**FPS1 (Glycerol uptake/efflux facilitator protein) in Saccharomyces cerevisiae**

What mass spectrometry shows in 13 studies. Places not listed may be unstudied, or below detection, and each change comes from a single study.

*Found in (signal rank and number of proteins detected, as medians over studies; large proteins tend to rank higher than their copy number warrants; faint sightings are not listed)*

- cultured cells — #2500 of 3800 (6 studies, 1900 to 2600)

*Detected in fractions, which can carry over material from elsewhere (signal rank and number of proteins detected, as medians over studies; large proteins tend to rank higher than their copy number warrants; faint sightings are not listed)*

- cultured cells, mitochondria — #640 of 2800 (1 study)
- cultured cells, ER membranes, Rtn1 immunoisolation — #600 of 2300 (1 study)
- cultured cells, ER membranes, Elo3 immunoisolation — #580 of 2100 (1 study)

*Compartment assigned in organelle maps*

- plasma membrane — yeast cells

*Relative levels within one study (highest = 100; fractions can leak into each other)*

- fractions of cultured cells: ER membranes, Rtn1 immunoisolation 100, carbonate-washed membranes 30, crude membranes 12, whole 7
- fractions of cultured cells: 6,000 g pellet 100, 3,000 g pellet 81, 12,000 g pellet 72, 1,000 g pellet 69, down to 24,000 g pellet 39

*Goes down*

- chromatin fraction of alpha-factor G1-arrested Saccharomyces cerevisiae cells | Zeocin vs untreated, in wild-type cells | 1.4× (n=3)

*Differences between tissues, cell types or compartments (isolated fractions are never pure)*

- Saccharomyces cerevisiae cells expressing Elo3 bait grown in SCD complete medium | Elo3-isolated ER membranes vs whole cell lysate | 16× higher (n=3)
- Saccharomyces cerevisiae cells expressing Rtn1 bait grown in SCD complete medium | Rtn1-isolated ER membranes vs whole cell lysate | 13× higher (n=3)

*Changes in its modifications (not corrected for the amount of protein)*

- S134 phosphorylation (P23900): Saccharomyces cerevisiae wild-type cells grown in synthetic dextrose complete medium | nitrogen starvation vs exponential growth, wild type | 2.9× lower (n=6)
- S137 phosphorylation (P23900): Saccharomyces cerevisiae wild-type cells grown in synthetic dextrose complete medium | nitrogen starvation vs exponential growth, wild type | 2.3× lower (n=6)
- S16 and/or T19 and/or S22 phosphorylation (P23900): Saccharomyces cerevisiae cells grown in SD medium | heat shock vs exponential growth, both untreated | 2.3× higher (n=3)
- S172 phosphorylation (P23900): Saccharomyces cerevisiae cells grown in SD medium | PKA inhibitor vs untreated, in exponential growth | 1.9× higher (n=3)
- S172 phosphorylation (P23900): Saccharomyces cerevisiae cells grown in SD medium | 8 days of starvation vs exponential growth, both untreated | quantified only in exponential untreated (n=3)
- S175 phosphorylation (P23900): Saccharomyces cerevisiae cells grown in synthetic dextrose complete medium | rim15 deletion vs wild type, both treated with rapamycin for 1 h | 2× higher (n=3)
- S175 phosphorylation (P23900): Saccharomyces cerevisiae cells grown in SD medium | 8 days of starvation vs exponential growth, both untreated | quantified only in exponential untreated (n=3)
- S175 phosphorylation (P23900): Saccharomyces cerevisiae BY4741 cells | starvation vs exponential growth | 9.7× lower (n=2)
- S181 phosphorylation (P23900): Saccharomyces cerevisiae wild-type cells grown in synthetic dextrose complete medium | nitrogen starvation vs exponential growth, wild type | 1.7× lower (n=6)
- S185 phosphorylation (P23900): Saccharomyces cerevisiae wild-type cells grown in synthetic dextrose complete medium | nitrogen starvation vs exponential growth, wild type | 1.5× lower (n=6)
- S185 phosphorylation (P23900): Saccharomyces cerevisiae BY4741 cells | starvation vs exponential growth | quantified only in Exponential (n=2)
- S190 phosphorylation (P23900): Saccharomyces cerevisiae wild-type cells grown in synthetic dextrose complete medium | nitrogen starvation vs exponential growth, wild type | 1.6× higher (n=6)
- S209 phosphorylation (P23900): Saccharomyces cerevisiae wild-type cells grown in synthetic dextrose complete medium | nitrogen starvation vs exponential growth, wild type | 2.2× higher (n=6)
- S598 phosphorylation (P23900): Saccharomyces cerevisiae wild-type cells grown in synthetic dextrose complete medium | nitrogen starvation vs exponential growth, wild type | 1.8× higher (n=6)
- S599 phosphorylation (P23900): Saccharomyces cerevisiae wild-type cells grown in synthetic dextrose complete medium | nitrogen starvation vs exponential growth, wild type | 1.7× higher (n=6)
- T147 phosphorylation (P23900): Saccharomyces cerevisiae wild-type cells grown in synthetic dextrose complete medium | nitrogen starvation vs exponential growth, wild type | 1.9× lower (n=6)
- T168 phosphorylation (P23900): Saccharomyces cerevisiae cells grown in SD medium | 8 days of starvation vs exponential growth, both untreated | 20× lower (n=3)
- T168 phosphorylation (P23900): Saccharomyces cerevisiae BY4741 cells | starvation vs exponential growth | 7× lower (n=2)